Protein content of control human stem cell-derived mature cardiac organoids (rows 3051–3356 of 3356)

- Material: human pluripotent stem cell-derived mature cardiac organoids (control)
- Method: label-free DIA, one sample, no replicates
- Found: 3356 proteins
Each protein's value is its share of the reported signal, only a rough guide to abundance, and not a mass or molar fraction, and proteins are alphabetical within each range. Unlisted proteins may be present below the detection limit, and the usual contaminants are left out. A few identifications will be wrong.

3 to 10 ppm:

| gene | protein |
| --- | --- |
| ABCB8 | Mitochondrial potassium channel ATP-binding subunit |
| ABCF2 | ATP-binding cassette sub-family F member 2 |
| ABTB2 | Ankyrin repeat and BTB/POZ domain-containing protein 2 |
| ACACA | Acetyl-CoA carboxylase 1 |
| ACY1 | Aminoacylase-1 |
| ACYP2 | Acylphosphatase-2 |
| ADAM9 | Disintegrin and metalloproteinase domain-containing protein 9 |
| ADAMTSL4 | ADAMTS-like protein 4 |
| ADCY9 | Adenylate cyclase type 9 |
| ADPGK | ADP-dependent glucokinase |
| AFAP1L1 | Actin filament-associated protein 1-like 1 |
| AGO3/AGO4 | Protein argonaute-3 |
| AGPAT4 | 1-acyl-sn-glycerol-3-phosphate acyltransferase delta |
| AHCYL1 | S-adenosylhomocysteine hydrolase-like protein 1 |
| AKAP12 | A-kinase anchor protein 12 |
| AKR1C3/AKR1C1 | Aldo-keto reductase family 1 member C3 |
| ANAPC1 | Anaphase-promoting complex subunit 1 |
| ANKRD17/ANKHD1 | Ankyrin repeat domain-containing protein 17 |
| AP3S1 | AP-3 complex subunit sigma-1 |
| ARFGAP2 | ADP-ribosylation factor GTPase-activating protein 2 |
| ARHGEF40 | Rho guanine nucleotide exchange factor 40 |
| ARID3A | AT-rich interactive domain-containing protein 3A |
| ARIH1 | E3 ubiquitin-protein ligase ARIH1 |
| ARL6IP1 | ADP-ribosylation factor-like protein 6-interacting protein 1 |
| ARL6IP4 | ADP-ribosylation factor-like protein 6-interacting protein 4 |
| ARMC10 | Armadillo repeat-containing protein 10 |
| ARMC6 | Armadillo repeat-containing protein 6 |
| ARRB1 | Beta-arrestin-1 |
| ASCC2 | Activating signal cointegrator 1 complex subunit 2 |
| ATG4B | Cysteine protease ATG4B |
| ATG5 | Autophagy protein 5 |
| ATL3 | Atlastin-3 |
| ATM | Serine-protein kinase ATM |
| ATP1B2 | Sodium/potassium-transporting ATPase subunit beta-2 |
| ATP6AP2 | Renin receptor |
| ATP6V1C1 | V-type proton ATPase subunit C 1 |
| ATRX | Transcriptional regulator ATRX |
| B3GAT3 | Galactosylgalactosylxylosylprotein 3-beta-glucuronosyltransferase 3 |
| B4GALT1 | Beta-1,4-galactosyltransferase 1 |
| BAG5 | BAG family molecular chaperone regulator 5 |
| BCAS2 | Pre-mRNA-splicing factor SPF27 |
| BCL7C | B-cell CLL/lymphoma 7 protein family member C |
| BOLA2 | BolA-like protein 2 |
| BPNT1 | 3'(2'),5'-bisphosphate nucleotidase 1 |
| BRIX1 | Ribosome biogenesis protein BRX1 homolog |
| BTN2A1 | Butyrophilin subfamily 2 member A1 |
| BYSL | Bystin |
| CAMK2A | Calcium/calmodulin-dependent protein kinase type II subunit alpha |
| CC2D1A | Coiled-coil and C2 domain-containing protein 1A |
| CCDC22 | Coiled-coil domain-containing protein 22 |
| CCZ1B/CCZ1 | Vacuolar fusion protein CCZ1 homolog B |
| CDK1 | Cyclin-dependent kinase 1 |
| CDK7 | Cyclin-dependent kinase 7 |
| CEBPZ | CCAAT/enhancer-binding protein zeta |
| CERS2 | Ceramide synthase 2 |
| CGNL1 | Cingulin-like protein 1 |
| CIAPIN1 | Anamorsin |
| CLASP2 | CLIP-associating protein 2 |
| CMTR1 | Cap-specific mRNA (nucleoside-2'-O-)-methyltransferase 1 |
| CNPY4 | Protein canopy homolog 4 |
| CNTNAP1 | Contactin-associated protein 1 |
| COG1 | Conserved oligomeric Golgi complex subunit 1 |
| COG3 | Conserved oligomeric Golgi complex subunit 3 |
| COG4 | Conserved oligomeric Golgi complex subunit 4 |
| COG6 | Conserved oligomeric Golgi complex subunit 6 |
| COL19A1 | Collagen alpha-1(XIX) chain |
| CPNE5 | Copine-5 |
| CPQ | Carboxypeptidase Q |
| CRTAP | Cartilage-associated protein |
| D2HGDH | D-2-hydroxyglutarate dehydrogenase, mitochondrial |
| DCPS | m7GpppX diphosphatase |
| DDX28 | Probable ATP-dependent RNA helicase DDX28 |
| DDX41 | Probable ATP-dependent RNA helicase DDX41 |
| DDX49 | Probable ATP-dependent RNA helicase DDX49 |
| DECR2 | Peroxisomal 2,4-dienoyl-CoA reductase [(3E)-enoyl-CoA-producing] |
| DEGS1 | Sphingolipid delta(4)-desaturase DES1 |
| DHTKD1 | 2-oxoadipate dehydrogenase complex component E1 |
| DHX29 | ATP-dependent RNA helicase DHX29 |
| DHX38 | Pre-mRNA-splicing factor ATP-dependent RNA helicase PRP16 |
| DIAPH1 | Protein diaphanous homolog 1 |
| DNAAF5 | Dynein axonemal assembly factor 5 |
| DNAJC1 | DnaJ homolog subfamily C member 1 |
| DOCK7 | Dedicator of cytokinesis protein 7 |
| EBNA1BP2 | Probable rRNA-processing protein EBP2 |
| ECM1 | Extracellular matrix protein 1 |
| EDC3 | Enhancer of mRNA-decapping protein 3 |
| EIF2A | Eukaryotic translation initiation factor 2A |
| EML4 | Echinoderm microtubule-associated protein-like 4 |
| EPN1 | Epsin-1 |
| ERBIN | Erbin |
| EXOC1 | Exocyst complex component 1 |
| FKBP7 | Peptidyl-prolyl cis-trans isomerase FKBP7 |
| FMNL3 | Formin-like protein 3 |
| FN3KRP | Ketosamine-3-kinase |
| FRYL | Protein furry homolog-like |
| FTO | Alpha-ketoglutarate-dependent dioxygenase FTO |
| GBA3 | Cytosolic beta-glucosidase |
| GEMIN5 | Gem-associated protein 5 |
| GGT1 | Glutathione hydrolase 1 proenzyme |
| GID8 | Glucose-induced degradation protein 8 homolog |
| GIT2 | ARF GTPase-activating protein GIT2 |
| GLRX | Glutaredoxin-1 |
| GLUL | Glutamine synthetase |
| GNPAT | Dihydroxyacetone phosphate acyltransferase |
| GPHN | Gephyrin |
| GPR89A/GPR89B | Golgi pH regulator A |
| GUK1 | Guanylate kinase |
| GUSB | Beta-glucuronidase |
| HDAC6 | Protein deacetylase HDAC6 |
| HDHD2 | Haloacid dehalogenase-like hydrolase domain-containing protein 2 |
| HECTD3 | E3 ubiquitin-protein ligase HECTD3 |
| HMBOX1 | Homeobox-containing protein 1 |
| HOOK3 | Protein Hook homolog 3 |
| HPDL | 4-hydroxyphenylpyruvate dioxygenase-like protein |
| IGF2 | Insulin-like growth factor 2 |
| IGSF3 | Immunoglobulin superfamily member 3 |
| IMP3 | U3 small nucleolar ribonucleoprotein protein IMP3 |
| INPPL1 | Phosphatidylinositol 3,4,5-trisphosphate 5-phosphatase 2 |
| INTS1 | Integrator complex subunit 1 |
| INTS11 | Integrator complex subunit 11 |
| INTS2 | Integrator complex subunit 2 |
| INTS3 | Integrator complex subunit 3 |
| INTS4 | Integrator complex subunit 4 |
| IST1 | IST1 homolog |
| ITGA9 | Integrin alpha-9 |
| ITM2C | Integral membrane protein 2C |
| ITPRIP | Inositol 1,4,5-trisphosphate receptor-interacting protein |
| KBTBD11 | Kelch repeat and BTB domain-containing protein 11 |
| KLHDC8B | Kelch domain-containing protein 8B |
| LDHD | Probable D-lactate dehydrogenase, mitochondrial |
| LIMS1 | LIM and senescent cell antigen-like-containing domain protein 1 |
| LPGAT1 | Acyl-CoA:lysophosphatidylglycerol acyltransferase 1 |
| LRRC14B | Leucine-rich repeat-containing protein 14B |
| LTN1 | E3 ubiquitin-protein ligase listerin |
| LUZP1 | Leucine zipper protein 1 |
| MAGED1 | Melanoma-associated antigen D1 |
| MAGI1 | Membrane-associated guanylate kinase, WW and PDZ domain-containing protein 1 |
| MAP2K3 | Dual specificity mitogen-activated protein kinase kinase 3 |
| MAPKAPK2 | MAP kinase-activated protein kinase 2 |
| MARK2 | Serine/threonine-protein kinase MARK2 |
| MATN2 | Matrilin-2 |
| MDN1 | Midasin |
| MEF2D | Myocyte-specific enhancer factor 2D |
| MEMO1 | Protein MEMO1 |
| METTL16 | RNA N(6)-adenosine-methyltransferase METTL16 |
| METTL3 | N(6)-adenosine-methyltransferase catalytic subunit METTL3 |
| MGAT2 | Alpha-1,6-mannosyl-glycoprotein 2-beta-N-acetylglucosaminyltransferase |
| MKI67 | Proliferation marker protein Ki-67 |
| MON2 | Protein MON2 homolog |
| MRAS | Ras-related protein M-Ras |
| MROH1 | Maestro heat-like repeat-containing protein family member 1 |
| MTIF3 | Translation initiation factor IF-3, mitochondrial |
| MVD | Diphosphomevalonate decarboxylase |
| MYH11 | Myosin-11 |
| NAPRT | Nicotinate phosphoribosyltransferase |
| NAT14 | Probable N-acetyltransferase 14 |
| NCOR1 | Nuclear receptor corepressor 1 |
| NEDD4L | E3 ubiquitin-protein ligase NEDD4-like |
| NHLRC2 | NHL repeat-containing protein 2 |
| NME4 | Nucleoside diphosphate kinase, mitochondrial |
| NSA2 | Ribosome biogenesis protein NSA2 homolog |
| NSUN4 | 5-cytosine rRNA methyltransferase NSUN4 |
| NT5C | 5'(3')-deoxyribonucleotidase, cytosolic type |
| NUP153 | Nuclear pore complex protein Nup153 |
| NUP188 | Nucleoporin NUP188 |
| OLFML3 | Olfactomedin-like protein 3 |
| OPTN | Optineurin |
| OS9 | Protein OS-9 |
| OSBPL11 | Oxysterol-binding protein-related protein 11 |
| OXNAD1 | Oxidoreductase NAD-binding domain-containing protein 1 |
| PALS2 | Protein PALS2 |
| PARN | Poly(A)-specific ribonuclease PARN |
| PATZ1 | POZ-, AT hook-, and zinc finger-containing protein 1 |
| PAXBP1 | PAX3- and PAX7-binding protein 1 |
| PBRM1 | Protein polybromo-1 |
| PCNP | PEST proteolytic signal-containing nuclear protein |
| PDCD10 | Programmed cell death protein 10 |
| PDPK1/PDPK2P | 3-phosphoinositide-dependent protein kinase 1 |
| PDXK | Pyridoxal kinase |
| PEA15 | Astrocytic phosphoprotein PEA-15 |
| PECR | Peroxisomal trans-2-enoyl-CoA reductase |
| PEX5 | Peroxisomal targeting signal 1 receptor |
| PHIP | PH-interacting protein |
| PHKA2 | Phosphorylase b kinase regulatory subunit alpha, liver isoform |
| PI4KA | Phosphatidylinositol 4-kinase alpha |
| PKP4 | Plakophilin-4 |
| PLA2G15 | Lysosomal phospholipase A and acyltransferase |
| PLCB4 | 1-phosphatidylinositol 4,5-bisphosphate phosphodiesterase beta-4 |
| POFUT2 | GDP-fucose protein O-fucosyltransferase 2 |
| PPAT | Amidophosphoribosyltransferase |
| PPIL4 | Peptidyl-prolyl cis-trans isomerase-like 4 |
| PPME1 | Protein phosphatase methylesterase 1 |
| PPP3R1 | Calcineurin subunit B type 1 |
| PPP6R2 | Serine/threonine-protein phosphatase 6 regulatory subunit 2 |
| PPP6R3 | Serine/threonine-protein phosphatase 6 regulatory subunit 3 |
| PRKAB2 | 5'-AMP-activated protein kinase subunit beta-2 |
| PRPF3 | U4/U6 small nuclear ribonucleoprotein Prp3 |
| PRPSAP1 | Phosphoribosyl pyrophosphate synthase-associated protein 1 |
| PRUNE1 | Exopolyphosphatase PRUNE1 |
| PTBP3 | Polypyrimidine tract-binding protein 3 |
| PTGIS | Prostacyclin synthase |
| PTK2 | Focal adhesion kinase 1 |
| PTPN23 | Tyrosine-protein phosphatase non-receptor type 23 |
| PTRH2 | Peptidyl-tRNA hydrolase 2, mitochondrial |
| RAB23 | Ras-related protein Rab-23 |
| RAB27A | Ras-related protein Rab-27A |
| RABL3 | Rab-like protein 3 |
| RANBP6 | Ran-binding protein 6 |
| RANBP9 | Ran-binding protein 9 |
| RAPGEF2 | Rap guanine nucleotide exchange factor 2 |
| RELA | Transcription factor p65 |
| RETSAT | All-trans-retinol 13,14-reductase |
| RNPEP | Aminopeptidase B |
| ROR2 | Tyrosine-protein kinase transmembrane receptor ROR2 |
| RPTOR | Regulatory-associated protein of mTOR |
| RPUSD3 | Mitochondrial mRNA pseudouridine synthase RPUSD3 |
| RRP1 | Ribosomal RNA processing protein 1 homolog A |
| RRP1B | Ribosomal RNA processing protein 1 homolog B |
| RSF1 | Remodeling and spacing factor 1 |
| SAMHD1 | Deoxynucleoside triphosphate triphosphohydrolase SAMHD1 |
| SEC16A | Protein transport protein Sec16A |
| SEC61A2 | Protein transport protein Sec61 subunit alpha isoform 2 |
| SERPINB1 | Leukocyte elastase inhibitor |
| SH3GLB2 | Endophilin-B2 |
| SH3PXD2B | SH3 and PX domain-containing protein 2B |
| SIAE | Sialate O-acetylesterase |
| SIPA1L2 | Signal-induced proliferation-associated 1-like protein 2 |
| SIRT2 | NAD-dependent protein deacetylase sirtuin-2 |
| SLC12A9 | Solute carrier family 12 member 9 |
| SLC33A1 | Acetyl-coenzyme A transporter 1 |
| SLC35B2 | Adenosine 3'-phospho 5'-phosphosulfate transporter 1 |
| SLIT3 | Slit homolog 3 protein |
| SMPD1 | Sphingomyelin phosphodiesterase |
| SPAG9 | C-Jun-amino-terminal kinase-interacting protein 4 |
| SPATA20 | Spermatogenesis-associated protein 20 |
| SPATS2L | SPATS2-like protein |
| SRPK2 | SRSF protein kinase 2 |
| STAT2 | Signal transducer and activator of transcription 2 |
| STAU2 | Double-stranded RNA-binding protein Staufen homolog 2 |
| TANC1 | Protein TANC1 |
| TBC1D15 | TBC1 domain family member 15 |
| TCEA1 | Transcription elongation factor A protein 1 |
| TCF25 | Ribosome quality control complex subunit TCF25 |
| TES | Testin |
| THUMPD3 | tRNA (guanine(6)-N(2))-methyltransferase THUMP3 |
| TNPO3 | Transportin-3 |
| TOM1L2 | TOM1-like protein 2 |
| TOR1A | Torsin-1A |
| TOR1AIP2 | Torsin-1A-interacting protein 2 |
| TRIP6 | Thyroid receptor-interacting protein 6 |
| TSPAN6 | Tetraspanin-6 |
| TSR1 | Pre-rRNA-processing protein TSR1 homolog |
| TTYH3 | Protein tweety homolog 3 |
| TXLNA | Alpha-taxilin |
| UBE2H | Ubiquitin-conjugating enzyme E2 H |
| UBE3C | Ubiquitin-protein ligase E3C |
| UBR1 | E3 ubiquitin-protein ligase UBR1 |
| UPF2 | Regulator of nonsense transcripts 2 |
| USE1 | Vesicle transport protein USE1 |
| USP13 | Ubiquitin carboxyl-terminal hydrolase 13 |
| USP15 | Ubiquitin carboxyl-terminal hydrolase 15 |
| USP24 | Ubiquitin carboxyl-terminal hydrolase 24 |
| UTP15 | U3 small nucleolar RNA-associated protein 15 homolog |
| VCAM1 | Vascular cell adhesion protein 1 |
| VIPAS39 | Spermatogenesis-defective protein 39 homolog |
| VIRMA | Protein virilizer homolog |
| WASH3P/WASH2P | Putative WAS protein family homolog 3 |
| WASHC4 | WASH complex subunit 4 |
| WASL | Actin nucleation-promoting factor WASL |
| WBP11 | WW domain-binding protein 11 |
| WDR36 | WD repeat-containing protein 36 |
| WNK1 | Serine/threonine-protein kinase WNK1 |
| WNT5A | Protein Wnt-5a |
| YAP1 | Transcriptional coactivator YAP1 |
| ZC3HAV1L | Zinc finger CCCH-type antiviral protein 1-like |
| ZW10 | Centromere/kinetochore protein zw10 homolog |

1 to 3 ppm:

| symbol | protein name |
| --- | --- |
| ADHFE1 | Hydroxyacid-oxoacid transhydrogenase, mitochondrial |
| ASMTL | Probable bifunctional dTTP/UTP pyrophosphatase/methyltransferase protein |
| CUL7 | Cullin-7 |
| DDI2 | Protein DDI1 homolog 2 |
| DUSP23 | Dual specificity protein phosphatase 23 |
| EPHX2 | Bifunctional epoxide hydrolase 2 |
| FCGRT | IgG receptor FcRn large subunit p51 |
| GOLGA3 | Golgin subfamily A member 3 |
| GPRIN3 | G protein-regulated inducer of neurite outgrowth 3 |
| GTF2F2 | General transcription factor IIF subunit 2 |
| IGBP1 | Immunoglobulin-binding protein 1 |
| JAM3 | Junctional adhesion molecule C |
| LRRC8A | Volume-regulated anion channel subunit LRRC8A |
| MICAL2 | [F-actin]-monooxygenase MICAL2 |
| MPG | DNA-3-methyladenine glycosylase |
| PEX16 | Peroxisomal membrane protein PEX16 |
| POF1B | Protein POF1B |
| PPM1F | Protein phosphatase 1F |
| PSME4 | Proteasome activator complex subunit 4 |
| PTPN12 | Tyrosine-protein phosphatase non-receptor type 12 |
| QTRT2 | Queuine tRNA-ribosyltransferase accessory subunit 2 |
| SLC27A3 | Long-chain fatty acid transport protein 3 |
| SLC4A7 | Sodium bicarbonate cotransporter 3 |
| SLC6A6 | Sodium- and chloride-dependent taurine transporter |
| TFB2M | Dimethyladenosine transferase 2, mitochondrial |
| UBP1 | Upstream-binding protein 1 |
| UCKL1 | Uridine-cytidine kinase-like 1 |

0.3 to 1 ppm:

| gene | protein |
| --- | --- |
| FUCA2 | Plasma alpha-L-fucosidase |
| MICU1 | Calcium uptake protein 1, mitochondrial |
| TRABD | TraB domain-containing protein |